## Homo sapiens TRO Trophinin

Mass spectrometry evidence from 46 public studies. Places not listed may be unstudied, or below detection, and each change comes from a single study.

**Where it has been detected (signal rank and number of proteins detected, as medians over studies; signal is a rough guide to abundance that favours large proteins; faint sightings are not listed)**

* MO3.13 cells	rank 1000 of 1600 (1 study)
* HFFF-TERT fibroblasts (Homo sapiens with Human betaherpesvirus 5)	rank 2900 of 7800 (1 study)
* iPSC-derived cardiomyocytes	rank 3600 of 11000 (1 study)
* neuroepithelial stem cells	rank 2200 of 3200 (1 study)
* BT-549 cells	rank 3400 of 7500 (1 study)
* SH-SY5Y cells	rank 4000 of 8100 (4 studies, 2200 to 5900)
* induced neurons	rank 4200 of 8100 (2 studies, 2000 to 6400)
* HepG2 cells	rank 4000 of 7200 (2 studies, 3200 to 4800)
* induced pluripotent stem cells	rank 4300 of 7600 (4 studies, 4200 to 4500)
* HFFF2 cells	rank 4100 of 6700 (1 study)
* fibroblasts (Homo sapiens with human cytomegalovirus)	rank 4200 of 6600 (1 study)
* HFFF2 cells (Homo sapiens with Human betaherpesvirus 5)	rank 4400 of 6800 (1 study)
* foreskin fibroblasts	rank 4600 of 7200 (1 study)
* HFFF-TERT fibroblasts	rank 4300 of 6400 (2 studies, 3900 to 4700)
* embryoid bodies	rank 4600 of 7200 (1 study)
* renal proximal tubular epithelial cells (Homo sapiens with BK polyomavirus)	rank 4800 of 7500 (1 study)
* KCNR cells	rank 5200 of 8700 (1 study)
* MAST109 cells	rank 5200 of 8700 (1 study)
* renal proximal tubular epithelial cells	rank 4900 of 7500 (1 study)
* BE(2)-C cells	rank 5000 of 7400 (1 study)
* COR-L24 cells	rank 5600 of 8500 (1 study)
* ARPE-19 cells	rank 5600 of 8300 (1 study)
* kidney tubular epithelial cells	rank 6100 of 9200 (1 study)
* Mast97 cells	rank 6000 of 8700 (1 study)
* D283 Med cells	rank 6700 of 9600 (1 study)

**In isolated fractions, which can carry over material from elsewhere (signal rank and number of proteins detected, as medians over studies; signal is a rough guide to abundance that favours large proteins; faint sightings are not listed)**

* HEK293T cells, microsomes	rank 1400 of 6400 (1 study)

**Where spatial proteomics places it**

* nucleus	U2OS cells
* centrosome	HEK293 cells
* high-density nucleosol, including ribosome	U251 cells
* stress granule	HEK293 cells

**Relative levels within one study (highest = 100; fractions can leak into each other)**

* thyroid cancer cells 100, pleura cancer cell lines 49, kidney cancer cell lines 47, central nervous system cancer cell lines 45, down to upper aerodigestive tract cancer cell lines 10

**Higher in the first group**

* human HEK293T cells; MG132 vs DMSO in complete medium: 1.7-fold (n=4)
* human HFFF-TERT fibroblasts; MG132 (from 2 h after infection) vs no MG132, in vaccinia virus infection at 12 h: 1.6-fold (n=3)
* H9 human embryonic stem cells differentiating into induced neurons by NGN2 induction; day 10 vs day 0 of neuronal differentiation: 1.4-fold (n=2)
* human iPSC-derived cells carrying doxycycline-inducible NGN2, cultured feeder-free; day 7 of neuronal induction vs undifferentiated iPSCs: 1.6-fold (n=3)
* human ReNcell neural stem cells differentiated into neurons; day 3 vs day 0 of neuronal induction, 2D culture: 1.9-fold (n=2)
* human ReNcell neural stem cells differentiated into neurons; day 8 vs day 0 of neuronal induction, 2D culture: 2-fold (n=2)
* human ReNcell neural stem cells differentiated into neurons; day 18 vs day 0 of neuronal induction, 2D culture: 1.7-fold (n=2)
* human ReNcell neural stem cells differentiated into neurons; day 3 vs day 0 of neuronal induction, 3D culture: 1.8-fold (n=2); this study has 2 more such comparisons
* human SH-SY5Y neuroblastoma cells; differentiation for 10 days vs undifferentiated, wild type: 1.8-fold (n=3)

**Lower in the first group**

* 10-week cortical organoids differentiated from human induced pluripotent stem cells vs human induced pluripotent stem cells (UCLiOO017-A-1 line); cortical organoids (IDMA medium) vs undifferentiated iPSCs: quantified only in iPSC (n=3)
* human neocortex-derived neuroepithelial stem cell cultures; 60 days of differentiation vs undifferentiated stem cells: 1.7-fold (n=3)
* human neocortex-derived neuroepithelial stem cell cultures; 90 days of differentiation vs undifferentiated stem cells: 2.2-fold (n=3)
* human neocortex-derived neuroepithelial stem cell cultures; 120 days of differentiation vs undifferentiated stem cells: 2.1-fold (n=2)
* embryoid bodies differentiated from human H9 embryonic stem cells vs human H9 embryonic stem cells; embryoid body differentiation vs undifferentiated stem cells: 1.3-fold (n=3)
* embryoid bodies differentiated from human HS980 embryonic stem cells vs human HS980 embryonic stem cells; embryoid body differentiation vs undifferentiated stem cells: 1.6-fold (n=3)
* human HEK293T cells; chronic heat stress 39 °C for 1 day vs 37 °C, Hsp90α knockout: 1.8-fold (n=3)
* human HFFF-TERT telomerase-immortalised foreskin fibroblasts; MVA infection with cytosine arabinoside (18 h) vs mock-infected: 1.4-fold (n=2)
* human hiPSC-derived Ngn2-induced neurons vs human hiPSCs; Ngn2-induced neurons (18 days) vs hiPSCs: 2.5-fold (n=2)
* H9 human embryonic stem cells differentiating into induced neurons by NGN2 induction; day 1 vs day 0 of neuronal differentiation: 1.3-fold (n=2)
* H9 human embryonic stem cells differentiating into induced neurons by NGN2 induction; day 2 vs day 0 of neuronal differentiation: 1.7-fold (n=2)
* H9 human embryonic stem cells differentiating into induced neurons by NGN2 induction; day 4 vs day 0 of neuronal differentiation: 1.4-fold (n=2)
* human iPSC-derived NGN2-induced glial-free excitatory neurons (igNeurons) differentiated from iPSCs; day 15 vs day 9 of differentiation: 1.8-fold (n=3)
* human induced pluripotent stem cells differentiated into keratinocytes in culture; passage 0 vs day 17 of differentiation: 1.6-fold (n=5)
* human KOLF2.1J iPSCs differentiated into neurons in culture; day 3 of neuronal differentiation vs undifferentiated iPSCs: 2-fold (n=5)
* human KOLF2.1J iPSCs differentiated into neurons in culture; day 7 of neuronal differentiation vs undifferentiated iPSCs: 2.1-fold (n=5)
* human KOLF2.1J iPSCs differentiated into neurons in culture; day 10 of neuronal differentiation vs undifferentiated iPSCs: 1.7-fold (n=5)
* human KOLF2.1J iPSCs differentiated into neurons in culture; day 14 of neuronal differentiation vs undifferentiated iPSCs: 2.1-fold (n=5)

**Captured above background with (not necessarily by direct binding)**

* anti-FLAG pull-downs from human 293FT cells; FLAG-SPSB1 pull-down vs empty vector pull-down: 6.5-fold (n=4)
* anti-FLAG pull-downs from human Flp-In T-REx HEK293 cells inducibly expressing V5-FLAG-tagged GCase or empty vector; wild-type GCase pull-down vs empty vector control: quantified only in WT GCase (n=2)
* anti-FLAG pull-downs from human Flp-In T-REx HEK293 cells inducibly expressing V5-FLAG-tagged GCase or empty vector; E326K GCase pull-down vs empty vector control: quantified only in E326K GCase (n=2)
* anti-FLAG pull-downs from human Flp-In T-REx HEK293 cells inducibly expressing V5-FLAG-tagged GCase or empty vector; L444P GCase pull-down vs empty vector control: quantified only in L444P GCase (n=2)
* APEX2 proximity-labelling streptavidin pull-downs from human HEK293 Flp-In T-REx cells; APEX2-ULK1 vs APEX2 alone, both with non-targeting siRNA: 16-fold (n=3)
* APEX2 proximity-labelling streptavidin pull-downs from human HEK293 Flp-In T-REx cells; APEX2-ULK1 vs APEX2 alone, both with FIP200 siRNA: 7.8-fold (n=3)
* streptavidin pull-downs of APEX2-labelled proteins from human HEK293T cells expressing APEX2 fusion constructs; wild-type ZFP36L1-APEX2 pull-down vs GFP-APEX2 control: 2-fold (n=3)
* streptavidin pull-downs of biotinylated proteins from human HEK293 T-REx cells expressing miniTurboID-V5; PRICKLE2 miniTurboID vs miniTurboID alone: 4.6-fold (n=5)
* APEX2 proximity-labelling streptavidin pull-downs from human U2OS Flp-In T-REx cells expressing mitochondria-anchored FRB-FIS1; APEX2-ULK1 wild type vs APEX2 alone, both tethered to mitochondria: 6.3-fold (n=3)

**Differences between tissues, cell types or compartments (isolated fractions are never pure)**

* human HEK293T cells expressing cleavable epitope-tagged REEP5; microsomes vs cell lysate: 1.6-fold higher (n=3)
* human HEK293T cells expressing cleavable epitope-tagged SEC61b; microsomes vs cell lysate: 1.9-fold higher (n=3)

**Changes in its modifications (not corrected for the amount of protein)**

* S155 phosphorylation (Q12816): human cardiac myocytes (HCM) in culture; 10% serum (10 min) vs untreated: 1.6-fold higher (n=4)
* S312 phosphorylation (Q12816): human cardiac myocytes (HCM) in culture; 10% serum (10 min) vs untreated: 11-fold higher (n=4)
* S355 phosphorylation (Q12816): human BL-2 Burkitt lymphoma cells; 30 min anti-IgM stimulation vs unstimulated, both with DMSO solvent: 1.4-fold lower (n=2)